# Mus musculus Shc1 SHC-transforming protein 1

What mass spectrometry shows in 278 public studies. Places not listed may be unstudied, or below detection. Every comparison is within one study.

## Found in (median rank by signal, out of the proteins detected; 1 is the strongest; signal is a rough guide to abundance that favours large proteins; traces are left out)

- muscle stem cells — no. 850 of 6900 (1 study)
- lung adenocarcinoma cells — no. 1100 of 5500 (1 study)
- calvarial osteoblasts — no. 1200 of 4800 (1 study)
- podocytes — no. 1600 of 7400 (1 study)
- mast cells — no. 1600 of 6600 (1 study)
- hepatoma cells — no. 1800 of 8600 (1 study)
- MutuDC cells — no. 1600 of 6400 (1 study)
- E0771 cells — no. 1600 of 6000 (1 study)
- mIMCD3 cells — no. 1600 of 5400 (1 study)
- intestinal crypts — no. 1500 of 4100 (1 study)
- NIH-3T3 cells — no. 2000 of 6200 (4 studies, 1200 to 3400)
- mammary tumor cells — no. 1300 of 2700 (1 study)
- glomeruli — no. 2600 of 9700 (1 study)
- ML-1 cells — no. 2200 of 7000 (1 study)
- lens — no. 1400 of 3100 (2 studies, 920 to 2000)
- liver sinusoidal endothelial cells — no. 2100 of 6500 (1 study)
- AML cells — no. 2000 of 5600 (1 study)
- lung fibroblasts — no. 2200 of 7100 (1 study)
- posterior presomitic mesoderm — no. 2300 of 7400 (1 study)
- cancer-associated fibroblasts — no. 2100 of 5500 (1 study)
- reprogrammed hepatocytes — no. 1700 of 3800 (1 study)
- retinal progenitor cells — no. 1900 of 4700 (1 study)
- pulmonary artery smooth muscle cells — no. 1300 of 2200 (1 study)
- lens fiber cells — no. 1400 of 2300 (1 study)
- cardiac endothelial cells — no. 1300 of 2100 (1 study)
- bone marrow — no. 2500 of 7600 (2 studies, 2300 to 2800)
- lineage-negative bone marrow cells — no. 1900 of 4000 (1 study)
- RAW264.7 cells — no. 2100 of 5100 (4 studies, 1700 to 2800)
- anterior presomitic mesoderm — no. 2600 of 7500 (1 study)
- bone marrow monocytes — no. 1900 of 4100 (1 study)
- reticulocytes — no. 1300 of 1900 (1 study)
- bone marrow neutrophils — no. 2000 of 4000 (3 studies, 1500 to 2300)
- thoracic aorta — no. 2800 of 7900 (1 study)
- embryonic fibroblasts — no. 2500 of 6400 (19 studies, middle half 2000 to 2800)
- fibroblasts — no. 2500 of 6400 (2 studies)
- blood myeloid cells — no. 2500 of 6000 (1 study)
- bone marrow-derived dendritic cells — no. 1800 of 3200 (1 study)
- pre-B cells — no. 1800 of 3100 (1 study)
- spleen — no. 2900 of 7800 (8 studies, middle half 2500 to 3200)
- tenocytes — no. 2600 of 6200 (1 study)
- pancreatic cancer organoids — no. 2300 of 5100 (1 study)
- small cell lung cancer cells — no. 2500 of 5700 (1 study)
- pancreatic cancer cells — no. 2800 of 7100 (1 study)
- Hepa 1-6 cells — no. 2600 of 6100 (2 studies, 2500 to 2800)
- somites — no. 2900 of 7500 (1 study)
- bone marrow pro/pre-B cells — no. 2200 of 4200 (1 study)
- B16 cells — no. 2500 of 5600 (1 study)
- spinal cord macrophages — no. 3100 of 8400 (1 study)
- IMG microglial cells — no. 3100 of 7700 (2 studies, 2900 to 3200)
- colon epithelial cells — no. 2900 of 6800 (3 studies, 2800 to 3300)
- pluripotent stem cells — no. 2900 of 7000 (1 study)
- large intestine — no. 3000 of 7300 (1 study)
- bEnd.3 cells — no. 2600 of 5300 (2 studies, 2200 to 2900)
- BMA3.1A7 cells — no. 2600 of 5500 (1 study)
- γδT17 cells — no. 2800 of 6100 (1 study)
- bone marrow inflammatory monocytes — no. 2900 of 6700 (1 study)
- blood progenitor cells — no. 3200 of 8300 (1 study)
- cardiac outflow tract — no. 2800 of 6200 (1 study)
- pericytes — no. 2500 of 5000 (1 study)
- intestine — no. 3200 of 7800 (2 studies, 2300 to 4000)
- Ba/F3 cells — no. 2600 of 5300 (2 studies, 2600 to 2700)
- activated B cells — no. 3200 of 7800 (2 studies, 2800 to 3600)
- embryonic stem cells — no. 2700 of 5600 (17 studies, middle half 2300 to 3200)
- lung neutrophils — no. 2400 of 4200 (1 study)
- hematopoietic progenitor cells — no. 3000 of 6600 (1 study)
- KPK cells — no. 2200 of 3700 (1 study)
- macrophages — no. 2700 of 5500 (2 studies, 2100 to 3300)
- leukemia stem cells — no. 2900 of 6100 (2 studies, 2200 to 3500)
- colon — no. 3400 of 8200 (4 studies, 1700 to 4300)
- Hoxb8-derived neutrophils — no. 2300 of 3900 (1 study)
- ovary — no. 3100 of 6900 (2 studies, 2800 to 3400)
- jejunum — no. 3100 of 6700 (2 studies, 2500 to 3700)
- LM3 cells — no. 2900 of 5800 (1 study)
- pancreatic islets — no. 3200 of 7200 (4 studies, 2800 to 3800)
- BV-2 cells — no. 3000 of 6200 (3 studies, 2300 to 3300)
- C2C12 cells — no. 3000 of 6100 (2 studies, 2200 to 3700)
- immortalized bone marrow-derived macrophages — no. 2600 of 4800 (4 studies, 2100 to 2700)
- bone marrow-derived macrophages — no. 3000 of 6200 (7 studies, 2400 to 4100)
- synovial fluid cells — no. 2200 of 3100 (1 study)
- iKras PDAC cells — no. 2800 of 5100 (1 study)
- gonadal adipose tissue — no. 3100 of 6400 (1 study)
- LLC cells — no. 2900 of 5500 (1 study)
- small intestine — no. 2800 of 5200 (1 study)
- B16-F10 cells — no. 3400 of 7400 (1 study)
- thymus — no. 3500 of 7800 (3 studies, 2300 to 3700)
- lung — no. 3300 of 7000 (9 studies, middle half 3100 to 3300)
- pancreas — no. 3400 of 7400 (2 studies, 3200 to 3600)
- spleen B cells — no. 3100 of 5900 (2 studies, 3000 to 3200)
- cultured microglia — no. 3400 of 7000 (1 study)
- CD4+ T cells — no. 3400 of 7100 (7 studies, 2600 to 4400)
- NCU10K cells — no. 2400 of 3600 (1 study)
- induced regulatory T cells — no. 2500 of 3800 (1 study)
- B cells — no. 3400 of 6800 (2 studies, 3100 to 3700)
- spermatogonia — no. 3500 of 7300 (1 study)
- activated CD4+ T cells — no. 2800 of 4400 (1 study)
- liver — no. 3200 of 6000 (39 studies, middle half 2800 to 3700)
- blastocyst — no. 2700 of 4200 (1 study)
- intestinal epithelial cells — no. 3600 of 7300 (1 study)
- testis — no. 4100 of 9600 (2 studies, 2300 to 5900)
- hypothalamus — no. 3300 of 6000 (1 study)
- kidney glomerulus — no. 4000 of 8800 (1 study)
- head — no. 3200 of 5800 (1 study)
- blood basophils — no. 2600 of 3700 (1 study)
- hepatocytes — no. 3800 of 7600 (3 studies, 1600 to 3900)
- stomach — no. 3800 of 7700 (3 studies, 3200 to 4000)
- CD8+ T cells — no. 3600 of 6800 (10 studies, middle half 2900 to 4400)
- colon epithelium (Mus musculus with Citrobacter rodentium) — no. 3500 of 6300 (1 study)
- primary hepatocytes — no. 3100 of 4900 (2 studies, 3000 to 3100)
- Th2 cells — no. 3700 of 7100 (1 study)
- lymph node T cells — no. 3700 of 7000 (1 study)
- subcutaneous adipose tissue — no. 4100 of 8700 (1 study)
- glomerulus — no. 3800 of 7400 (2 studies, 2400 to 5200)
- CLU177 cells — no. 2900 of 4100 (1 study)
- MEF cells — no. 3200 of 5100 (1 study)
- skin fibroblasts — no. 3300 of 5400 (1 study)
- lung tumor — no. 3400 of 5500 (1 study)
- adipose tissue — no. 3700 of 6500 (1 study)
- Hoxb8 progenitor cells — no. 3200 of 4800 (1 study)
- diaphragm — no. 3600 of 6100 (1 study)
- splenic red pulp macrophages — no. 3700 of 6400 (1 study)
- visceral adipose tissue — no. 4300 of 8700 (1 study)
- brown adipose tissue — no. 3700 of 6600 (2 studies, 3400 to 4100)
- Neuro-2a cells — no. 3900 of 7200 (2 studies, 3900 to 4000)
- embryo head — no. 4000 of 7400 (1 study)
- quadriceps muscle — no. 3200 of 4700 (2 studies, 2700 to 3700)
- marginal zone B cells — no. 3300 of 4900 (1 study)
- splenic marginal zone B cells — no. 3300 of 4900 (1 study)
- subcutaneous white adipose tissue — no. 3900 of 7100 (2 studies, 3300 to 4600)
- Paneth cells (Mus musculus with Salmonella enterica) — no. 3200 of 4600 (1 study)
- paw skin — no. 4000 of 6900 (2 studies, 3700 to 4300)
- sciatic nerve — no. 4000 of 7000 (3 studies, 3000 to 4500)
- primary myoblasts — no. 3700 of 6000 (1 study)
- gonadal white adipocytes — no. 4200 of 7600 (1 study)
- T cells — no. 4000 of 6800 (2 studies, 3900 to 4100)
- gastruloids — no. 3500 of 5000 (1 study)
- embryo — no. 3700 of 5700 (1 study)
- kidney — no. 4200 of 7400 (6 studies, 2400 to 5700)
- mini-oocytes — no. 3800 of 6000 (1 study)
- preosteoclasts — no. 3600 of 5600 (1 study)
- skeletal muscle — no. 4300 of 7500 (2 studies, 4100 to 4500)
- heart — no. 3900 of 6000 (5 studies, 1900 to 4400)
- epididymal white adipose tissue — no. 4100 of 6700 (2 studies, 4000 to 4300)
- pancreatic epithelial cells — no. 3700 of 5400 (1 study)
- cytotoxic T cells — no. 4200 of 6700 (4 studies, 3600 to 4600)
- spermatocytes — no. 4300 of 7000 (1 study)
- peritoneal macrophages — no. 4300 of 6800 (1 study)
- microglia — no. 4500 of 7400 (3 studies, 3400 to 5200)
- dorsal root ganglion — no. 5000 of 8800 (2 studies, 4800 to 5100)
- ileum — no. 4300 of 6100 (1 study)
- NSC-34 cells — no. 4400 of 6300 (1 study)
- MIN6 cells — no. 5100 of 8300 (1 study)
- brain — no. 7000 of 11000 (1 study)

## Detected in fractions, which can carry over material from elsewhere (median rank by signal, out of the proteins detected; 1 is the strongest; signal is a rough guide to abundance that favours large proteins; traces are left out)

- brain endothelial cells, extracellular vesicles — no. 490 of 4900 (1 study)
- dermal microvascular endothelial cells, extracellular vesicles — no. 970 of 3300 (1 study)
- E0771 LM2 cells, plasma membrane — no. 1000 of 3300 (1 study)
- bone marrow, cytoplasm — no. 1600 of 7300 (1 study)
- bone marrow neutrophils, neutrophil extracellular traps — no. 1300 of 4600 (1 study)

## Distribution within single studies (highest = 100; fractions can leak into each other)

- BV-2 cells 100, cultured microglia 66, microglia 21
- liver 100, kidney 74, brain 43
- bone marrow 100, spleen 79, large intestine 75, small intestine 72, down to brain 29
- fractions of 4T1 cells: small extracellular vesicles 100, blebbisomes 58, large extracellular vesicles 41, motile vesicles 29, down to 2800 g pellet 27

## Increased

- LPS (48 h) vs untreated, wild type, in bone marrow-derived macrophages from mice: 2.5x (n=3)
- treated vs untreated, in distal colon of mice: 1.6x (n=8)
- Clpp knockout vs control, both with non-targeting siRNA, in immortalized mouse embryonic fibroblasts: quantified only in CLPP KO (n=3)
- Lonp1 siRNA knockdown (48 h) vs non-targeting siRNA, in immortalized mouse embryonic fibroblasts: quantified only in LONP1 KD (n=3)
- Clpp knockout plus Lonp1 knockdown vs control, in immortalized mouse embryonic fibroblasts: quantified only in CLPP KO + LONP1 KD (n=3)
- epiblast-like cells (48 h differentiation) vs naive embryonic stem cells, both wild type, in epiblast-like cells differentiated for 48 h from mouse J1 embryonic stem cells vs naive mouse J1 embryonic stem cells cultured in 2i/LIF: 1.7x (n=3)
- 48 h vs 0 h, in mouse embryonic stem cell-derived gastruloids: 1.7x (n=3)
- 96 h vs 0 h, in mouse embryonic stem cell-derived gastruloids: 1.5x (n=3)
- day 4 neutrophils vs day 0 progenitors, control cells, in neutrophils differentiated from mouse Hoxb8 cells for 4 days vs mouse Hoxb8 cell-derived progenitors, before differentiation: 1.7x (n=3)
- ischemia-reperfusion injury vs sham, both on control diet, in kidney of male mice: 1.6x (n=3)
- postnatal day 1 vs embryonic day 15.5, wild type, in whole lenses of postnatal day 1 C57BL/6J mice vs whole lenses of embryonic day 15.5 C57BL/6J mice: 1.5x (n=3)
- CCl4 vs olive oil control, in liver of male C57BL/6 mice: 1.3x (n=3)
- advanced NASH (fibrotic) vs normal, in liver of mice: 1.8x (n=8)
- Ube2h conditional knockout vs wild type, in sorted blood reticulocytes of mice: 1.4x (n=3)
- Ube2h conditional knockout (Vav1-Cre) vs wild type, in sorted blood reticulocytes of mice: 1.4x (n=3)

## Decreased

- CD3/CD28 activation for 48 h vs non-stimulated, empty vector, in primary CD4+ T cells from mice transduced with an empty vector: 1.7x (n=4)
- 2iL to serum/LIF for 7 days vs 2iL, in mouse E14Tg2a embryonic stem cells: 1.5x (n=3)
- 4 weeks vs 1 week of age, in kidney of C57BL/6J mice: 1.7x (n=10)
- K6W-Ub transgenic vs wild type, at postnatal day 1, in whole lenses of postnatal day 1 C57BL/6J mice: 1.5x (n=3)
- beta-cell Vps41 knockout vs floxed control, in pancreatic islets of female mice: 1.7x (n=3)
- siRNA knockdown vs negative control siRNA, in cultured NG2-positive pericytes from mouse skin: 1.7x (n=3)
- zygotene vs leptotene spermatocytes, in sorted male germ cells from mouse testis: 2.2x (n=3)

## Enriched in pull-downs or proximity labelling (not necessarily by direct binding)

- TMEM192-3xHA anti-HA LysoIP vs untagged background, cells without human APOE, in anti-HA lysosome immunoprecipitates from mouse Neuro-2a neuroblastoma cells: 53x (n=3)
- TMEM192-3xHA anti-HA LysoIP vs untagged background, cells expressing human APOE4, in anti-HA lysosome immunoprecipitates from mouse Neuro-2a neuroblastoma cells: 37x (n=3)

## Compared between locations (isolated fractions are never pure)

- MoVes vs small EVs, in extracellular vesicles from mouse 4T1 breast cancer cells: 3.1x lower (n=3)
- kidney vs liver, ZT4, in Mus musculus nuclear extract: 2.5x lower (n=3)
- kidney vs liver, ZT7, in Mus musculus nuclear extract: 1.8x lower (n=3)
- kidney vs liver, ZT10, in Mus musculus nuclear extract: 2.2x lower (n=3)
- liver vs brain, in Mus musculus: 2.3x higher (n=2)

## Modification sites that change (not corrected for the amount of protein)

- S139 phosphorylation (P98083): insulin stimulation vs no insulin, both untreated, in 3T3-L1 adipocytes differentiated in culture from fibroblasts: 4.6x higher (n=4)
- S139 phosphorylation (P98083): insulin (100 nM, 10 min) vs no insulin, in control cells, in mouse 3T3-L1 adipocytes differentiated in culture: 6.1x higher (n=6)
- S139 phosphorylation (P98083): insulin (100 nM, 10 min) vs no insulin, in dexamethasone-treated cells, in mouse 3T3-L1 adipocytes differentiated in culture: 3.6x higher (n=4)
- S139 phosphorylation (P98083): insulin (100 nM, 10 min) vs no insulin, in TNF-treated cells, in mouse 3T3-L1 adipocytes differentiated in culture: 5x higher (n=4)
- S139 phosphorylation (P98083): insulin (100 nM, 10 min) vs no insulin, in MPQ-treated cells, in mouse 3T3-L1 adipocytes differentiated in culture: 14x higher (n=4); this study has 2 more such comparisons
- S139 phosphorylation (P98083): 32 °C vs 37 °C, both in 350 mOsm/l medium, in quiescent primary lung fibroblasts from mice, grown to confluence in culture: 1.6x lower (n=2)
- S139 phosphorylation (P98083): day 3 vs day 1 after plating, Erk1 R84H, in mouse NIH3T3 cell clones stably expressing human Erk1: 5.9x lower (n=3)
- S139 phosphorylation (P98083): full-length Fgfr2 overexpression vs GFP, in mouse NMuMG mammary epithelial cells stably expressing the indicated construct: 1.7x lower (n=4)
- S139 phosphorylation (P98083): Fgfr2 lacking exon 18 vs full-length Fgfr2, in mouse NMuMG mammary epithelial cells stably expressing the indicated construct: 2.4x higher (n=4)
- S422 phosphorylation (P98083): insulin (100 nM, 10 min) vs no insulin, in control cells, in mouse 3T3-L1 adipocytes differentiated in culture: 4.4x higher (n=6)
- S422 phosphorylation (P98083): insulin (100 nM, 10 min) vs no insulin, in dexamethasone-treated cells, in mouse 3T3-L1 adipocytes differentiated in culture: 7.7x higher (n=4)
- Y349 phosphotyrosine (P98083): Fgfr2 lacking exon 18 vs full-length Fgfr2, in mouse NMuMG mammary epithelial cells stably expressing the indicated construct: 1.9x lower (n=3)
- Y423 phosphorylation (P98083): insulin stimulation vs no insulin, both untreated, in 3T3-L1 adipocytes differentiated in culture from fibroblasts: 6.5x higher (n=4)
- Y423 phosphorylation (P98083): insulin (100 nM, 10 min) vs no insulin, in dexamethasone-treated cells, in mouse 3T3-L1 adipocytes differentiated in culture: 5.2x higher (n=4)
- Y423 phosphorylation (P98083): dexamethasone vs untreated, both insulin-stimulated, in mouse 3T3-L1 adipocytes differentiated in culture: 1.5x higher (n=4)
- Y423 phosphorylation (P98083): TNF vs untreated, both insulin-stimulated, in mouse 3T3-L1 adipocytes differentiated in culture: 3x lower (n=4)
- Y423 phosphorylation (P98083): Fgfr2 lacking exon 18 overexpression vs GFP, in mouse NMuMG mammary epithelial cells stably expressing the indicated construct: 2.1x higher (n=4)